Homo sapiens ANKLE2 – Ankyrin repeat and LEM domain-containing protein 2 (entries 1 to 209 of 627)

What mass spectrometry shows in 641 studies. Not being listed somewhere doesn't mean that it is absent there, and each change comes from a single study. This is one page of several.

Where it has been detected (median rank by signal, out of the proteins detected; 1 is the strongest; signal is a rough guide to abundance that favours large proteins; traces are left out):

• high-grade glioma  #150 of 4600 (1 study)
• Ewing sarcoma cells  #510 of 7300 (1 study)
• TT cells  #610 of 8100 (1 study)
• COR-L24 cells  #640 of 8500 (1 study)
• SU.86.86 cells  #650 of 7900 (1 study)
• K029A cells  #650 of 6600 (1 study)
• mature monocyte-derived dendritic cells (Homo sapiens with human herpesvirus 1)  #550 of 3800 (1 study)
• D283 Med cells  #980 of 9600 (1 study)
• T-ALL cells  #890 of 7500 (1 study)
• RPTEC/TERT1 cells  #690 of 4000 (1 study)
• HSC-6 cells  #630 of 3200 (1 study)
• SK-N-BE(2) cells (Homo sapiens with Human alphaherpesvirus 3)  #880 of 5600 (1 study)
• RC-K8 cells  #1000 of 7800 (1 study)
• testis  #910 of 5700 (1 study)
• CuFi-5 cells  #730 of 3700 (1 study)
• bone marrow mesenchymal stem cells  #1100 of 7100 (1 study)
• skin-derived mast cells  #820 of 4100 (1 study)
• KYSE-270 cells  #1200 of 8300 (1 study)
• SNU-423 cells  #1100 of 6600 (1 study)
• embryoid bodies  #1100 of 7200 (1 study)
• CD34+ bone marrow cells  #850 of 4100 (1 study)
• Hep3B2.1-7 cells  #1100 of 6600 (1 study)
• foreskin fibroblasts  #1100 of 7200 (1 study)
• JeKo-1 cells  #1000 of 5500 (1 study)
• kidney tubular epithelial cells  #1300 of 9200 (1 study)
• Expi293F cells  #810 of 3400 (1 study)
• Hs 578T cells  #1100 of 5800 (1 study)
• urothelial cells (Homo sapiens with BK polyomavirus)  #1300 of 7500 (1 study)
• urothelial cells  #1300 of 7500 (1 study)
• renal proximal tubular epithelial cells  #1300 of 7500 (1 study)
• KM12L4a cells  #1100 of 5600 (1 study)
• renal proximal tubular epithelial cells (Homo sapiens with BK polyomavirus)  #1300 of 7500 (1 study)
• HSMM-C3 cells  #990 of 4100 (1 study)
• HFFF-TERT fibroblasts (Homo sapiens with human cytomegalovirus)  #1300 of 7300 (1 study)
• A549 cells (Homo sapiens with Simian adenovirus Y25 with Severe acute respiratory syndrome coronavirus 2)  #1200 of 6400 (1 study)
• Huh7 xenograft tumor (Homo sapiens with Mus musculus)  #1000 of 4400 (1 study)
• 1BR3-hTERT cells  #1400 of 7400 (1 study)
• NALM-6 cells  #1500 of 8100 (1 study)
• HFE145 cells  #810 of 2400 (1 study)
• Flp-In T-REx 293 cells  #1500 of 8300 (1 study)
• RH36 cells  #1100 of 4300 (1 study)
• A549-ACE2 cells (Homo sapiens with Severe acute respiratory syndrome coronavirus 2)  #1300 of 5700 (3 studies, 1200 to 2300)
• A549-ACE2 cells (Homo sapiens with Severe acute respiratory syndrome-related coronavirus)  #1300 of 5700 (1 study)
• MelJuso cells  #1000 of 3400 (1 study)
• HFFF2 cells (Homo sapiens with Human betaherpesvirus 5)  #1500 of 6800 (1 study)
• HFFF-TERT fibroblasts (Homo sapiens with Human betaherpesvirus 5)  #1500 of 7000 (2 studies, 1100 to 1900)
• RMG-1 cells  #910 of 2500 (1 study)
• HCCLM3 cells  #1400 of 5800 (1 study)
• A549-ACE2 cells  #1400 of 5700 (3 studies, 1200 to 2200)
• osteoblasts  #1600 of 7100 (1 study)
• SKOV3-IP1 cells  #1500 of 6300 (1 study)
• LNCaP AI cells  #1500 of 6700 (1 study)
• monocyte-derived mature dendritic cells (Homo sapiens with Human alphaherpesvirus 1)  #1200 of 3900 (1 study)
• embryonic stem cells  #1600 of 7200 (5 studies, 1100 to 2000)
• glioma stem cells  #1800 of 8500 (2 studies, 1700 to 1800)
• fibroblasts (Homo sapiens with Human betaherpesvirus 5)  #1600 of 6900 (1 study)
• HFFF-TERT fibroblasts (Homo sapiens with Vaccinia virus)  #1600 of 6900 (2 studies, 960 to 2300)
• luminal progenitor cells  #1500 of 5800 (1 study)
• KBM-7 cells  #1700 of 7500 (1 study)
• SK-MEL-28 cells  #2100 of 11000 (1 study)
• TIG-3 cells  #1700 of 6700 (1 study)
• HLE-B3 cells  #1400 of 4600 (1 study)
• T2 cells  #1400 of 4700 (1 study)
• HFFF-TERT fibroblasts  #1700 of 6900 (2 studies, 1100 to 2300)
• SCC-25 cells  #1200 of 3300 (1 study)
• 1321N1 cells  #2100 of 11000 (1 study)
• OE33 cells  #1500 of 5500 (1 study)
• enteroids  #1600 of 6300 (1 study)
• CCRF-CEM cells  #1300 of 3600 (1 study)
• cancer cell lines  #1700 of 6900 (2 studies, 950 to 2500)
• LM3 cells  #1500 of 5300 (1 study)
• A549-hACE2 cells (Homo sapiens with Severe acute respiratory syndrome coronavirus 2)  #1700 of 6700 (1 study)
• HFF-1 cells (Homo sapiens with Monkeypox virus)  #1200 of 3000 (1 study)
• P12-ICHIKAWA cells  #1300 of 3300 (1 study)
• A549-hACE2 cells  #1800 of 6700 (1 study)
• MEL202 R625G-DEG cells  #2000 of 7900 (1 study)
• bronchial epithelial cells (Homo sapiens with Severe acute respiratory syndrome coronavirus 2)  #1600 of 5400 (1 study)
• OVCAR-8 cells  #1800 of 6300 (2 studies, 1200 to 2400)
• A431/CCKBR cells  #1300 of 3500 (1 study)
• bronchial epithelial cells (Homo sapiens with Severe acute respiratory syndrome-related coronavirus)  #1700 of 5400 (1 study)
• LS1034 cells  #2000 of 7900 (1 study)
• SaOS-2 cells  #1700 of 5400 (2 studies, 970 to 2300)
• OCI-Ly1 cells  #2100 of 7900 (1 study)
• iPSC-derived neural cells  #2100 of 8300 (1 study)
• NCI-H929 cells  #2200 of 8500 (1 study)
• Calu-3 cells (Homo sapiens with Severe acute respiratory syndrome coronavirus 2)  #2000 of 7400 (4 studies, 960 to 3100)
• LOUCY cells  #1400 of 3600 (1 study)
• osteosarcoma cells  #2000 of 7100 (1 study)
• ALL-SIL cells  #1400 of 3300 (1 study)
• MOLT-16 cells  #1400 of 3400 (1 study)
• N/TERT-1 keratinocytes  #2000 of 6900 (1 study)
• RCC4 cells  #1900 of 6300 (1 study)
• Calu-3 cells  #2100 of 7400 (2 studies, 1100 to 3100)
• bronchial epithelial cells  #1800 of 5500 (1 study)
• RKO cells  #1800 of 5600 (8 studies, middle half 1100 to 2100)
• HK-2 cells (Homo sapiens with Severe acute respiratory syndrome coronavirus 2)  #1600 of 4300 (1 study)
• KM12C cells  #2000 of 6800 (1 study)
• BT-20 cells  #2200 of 8100 (1 study)
• OCI-AML3 cells  #1800 of 5100 (2 studies, 390 to 3100)
• A1847 cells  #1600 of 4400 (1 study)
• MKN45 cells  #1200 of 2400 (1 study)
• CHME3 cells  #1500 of 3800 (1 study)
• JJN-3 cells  #2300 of 8400 (1 study)
• HT-1080 cells  #2300 of 8500 (2 studies, 1800 to 2800)
• Ishikawa cells  #1800 of 5400 (2 studies, 1300 to 2400)
• RPE1 cells  #1700 of 4600 (3 studies, 1600 to 1900)
• MRC-5 cells (Homo sapiens with Simian adenovirus Y25 with Severe acute respiratory syndrome coronavirus 2)  #1900 of 5900 (1 study)
• hTERT RPE-1 cells  #2100 of 7100 (3 studies, 700 to 3300)
• Caco-2 cells (Homo sapiens with Severe acute respiratory syndrome coronavirus 2)  #2000 of 6300 (2 studies)
• Caco-2 cells  #2100 of 6800 (3 studies, 900 to 3400)
• naive T cells  #1900 of 5400 (1 study)
• fibroblasts (Homo sapiens with Murine respirovirus)  #2200 of 7300 (1 study)
• EBC-1 cells  #2200 of 7100 (1 study)
• ovarian tumor  #2300 of 8100 (2 studies, 1100 to 3500)
• induced pluripotent stem cells  #2300 of 7800 (12 studies, middle half 1500 to 3500)
• proximal tubular epithelial cells  #2100 of 6400 (1 study)
• HaCaT cells  #2400 of 8400 (3 studies, 2400 to 5200)
• GAMG cells  #2200 of 7000 (2 studies, 1900 to 2400)
• giant cell tumor of bone cells  #2200 of 7000 (1 study)
• H226 cells  #1500 of 3100 (1 study)
• HFFF2 cells  #2200 of 6700 (1 study)
• tumor pericytes  #2000 of 5600 (1 study)
• RD cells  #2300 of 7700 (2 studies, 770 to 3900)
• LS180 cells  #2800 of 11000 (1 study)
• fibroblasts (Homo sapiens with human cytomegalovirus)  #2200 of 6600 (1 study)
• HPB-ALL cells  #1500 of 3200 (1 study)
• OECM-1 cells  #2200 of 6700 (1 study)
• mesenchymal stem cells  #2200 of 6300 (3 studies, 1700 to 2300)
• 293T cells  #2400 of 7600 (1 study)
• U2OS cells  #2200 of 6700 (12 studies, middle half 1900 to 3100)
• PEER cells  #1600 of 3400 (1 study)
• MIA PaCa-2 cells  #2100 of 6100 (9 studies, middle half 1700 to 3500)
• MRC-5 cells  #2100 of 5900 (1 study)
• 293T cells (Homo sapiens with Severe acute respiratory syndrome coronavirus 2)  #2400 of 7600 (1 study)
• cultured breast cell line  #2300 of 6900 (1 study)
• HFF-1 cells (Homo sapiens with Human betaherpesvirus 5)  #2000 of 5100 (1 study)
• placenta barrier model  #2400 of 7000 (1 study)
• SCC13 cells  #1900 of 4400 (1 study)
• OPM-2 cells  #2600 of 8100 (1 study)
• A549 cells (Homo sapiens with Influenza A virus)  #2400 of 7100 (4 studies, 1600 to 3500)
• NB4 cells  #2200 of 6000 (1 study)
• A549 cells (Homo sapiens with Influenza B virus)  #2100 of 5300 (1 study)
• NB1 cells  #2600 of 8300 (2 studies, 1300 to 4000)
• HSB-2 cells  #1700 of 3300 (1 study)
• HEK293 cells  #2400 of 6700 (38 studies, middle half 1500 to 3200)
• U-87 MG cells  #2600 of 7900 (2 studies, 2100 to 3000)
• Huh7 cells  #2500 of 7400 (9 studies, middle half 2200 to 3600)
• HPAF-II cells  #2100 of 4900 (1 study)
• HUVEC-CS cells  #2300 of 5900 (1 study)
• astrocytes  #2200 of 5600 (1 study)
• ML-2 cells  #2200 of 5800 (1 study)
• bladder cancer cell lines  #2100 of 4900 (1 study)
• T cells  #1900 of 4100 (2 studies, 1100 to 2700)
• SK-N-BE(2) cells  #2400 of 6600 (2 studies, 840 to 4000)
• LM2 cells  #2600 of 7400 (1 study)
• LX-2 cells  #2500 of 7300 (2 studies, 2100 to 3000)
• mesangial cells  #2500 of 6800 (1 study)
• SF188 cells  #1600 of 2800 (1 study)
• low-grade serous ovarian carcinoma cell lines  #2200 of 5500 (1 study)
• astrocytes (Homo sapiens with Severe acute respiratory syndrome coronavirus 2)  #2200 of 5600 (1 study)
• astrocytes (Homo sapiens with Human immunodeficiency virus 1 with Severe acute respiratory syndrome coronavirus 2)  #2200 of 5600 (1 study)
• ARPE-19 cells  #2400 of 6600 (2 studies, 1600 to 3300)
• metastatic pancreatic ductal adenocarcinoma tumor  #2500 of 7000 (1 study)
• BT-549 cells  #2600 of 7200 (2 studies, 2000 to 3200)
• fibroblasts  #2500 of 6800 (5 studies, 1600 to 3200)
• HPNE cells  #2200 of 4900 (1 study)
• valve interstitial cells  #2700 of 7600 (1 study)
• MDA-MB-468 cells  #2900 of 8800 (2 studies, 2500 to 3300)
• AC16 cells (Homo sapiens with Severe acute respiratory syndrome coronavirus 2)  #2100 of 4400 (1 study)
• glioblastoma cells  #2900 of 8700 (2 studies, 1900 to 3900)
• BE(2)-C cells  #2700 of 7400 (1 study)
• GSC456 glioblastoma stem cells  #2600 of 7000 (1 study)
• HMC3 cells  #2800 of 8100 (2 studies, 2200 to 3500)
• mature monocyte-derived dendritic cells (Homo sapiens with human herpesvirus 2)  #2000 of 3800 (1 study)
• HaCaT cells (Homo sapiens with Human alphaherpesvirus 1)  #2400 of 5800 (1 study)
• CD34+ hematopoietic stem/progenitor cells  #2700 of 7000 (1 study)
• MCF7 and T47D cells  #2800 of 7400 (1 study)
• SEM cells  #2900 of 8100 (1 study)
• NCI-H1568 cells  #2700 of 7200 (1 study)
• T47D cells  #2400 of 5200 (2 studies, 2200 to 2500)
• BEAS-2B cells  #2400 of 5200 (2 studies, 1100 to 3600)
• T-REx-293 cells  #2800 of 7100 (2 studies, 1900 to 3600)
• chronic lymphocytic leukemia cells  #1800 of 3000 (1 study)
• MOLT-4 cells  #2400 of 5600 (2 studies, 1300 to 3600)
• T24 cells  #2900 of 7700 (2 studies, 1700 to 4000)
• HFF-1 cells  #2300 of 4700 (4 studies, 1400 to 3900)
• AML cells  #2500 of 5700 (1 study)
• A673 cells  #2500 of 5900 (2 studies, 2200 to 2900)
• ERα-CALUX cells  #2300 of 4700 (1 study)
• iPSC-derived myoblasts  #2500 of 5700 (1 study)
• A549 cells (Homo sapiens with Human adenovirus C serotype 5)  #2500 of 5600 (1 study)
• lung  #3100 of 8800 (3 studies, 2100 to 4400)
• Merkel cell carcinoma xenograft tumor (Homo sapiens with Mus musculus)  #3400 of 11000 (1 study)
• MD55A3 cells  #2900 of 7700 (1 study)
• A549 cells  #2700 of 6700 (22 studies, middle half 2100 to 3400)
• Jurkat cells  #2800 of 7000 (10 studies, middle half 1600 to 3400)
• A-498 cells  #2900 of 7400 (1 study)
• HEK293T cells  #2600 of 6200 (27 studies, middle half 1900 to 3200)
• gastric cancer cell lines  #2900 of 7500 (1 study)
• CD4+ T cells  #3000 of 7700 (2 studies, 2400 to 3500)
• PEO1 cells  #2700 of 6300 (1 study)
• KM12SM cells  #2800 of 6700 (1 study)
• MAST109 cells  #3200 of 8700 (1 study)
• platelets  #1900 of 3100 (1 study)
• LP-1 cells  #3100 of 8100 (1 study)
• SUM159PT cells  #2700 of 6200 (2 studies, 2500 to 2900)
• KARPAS-45 cells  #2000 of 3400 (1 study)
• Huh7 cells (Homo sapiens with Severe acute respiratory syndrome coronavirus 2)  #2600 of 5900 (2 studies, 2500 to 2700)
• pancreatic neuroendocrine neoplasm  #2900 of 7000 (1 study)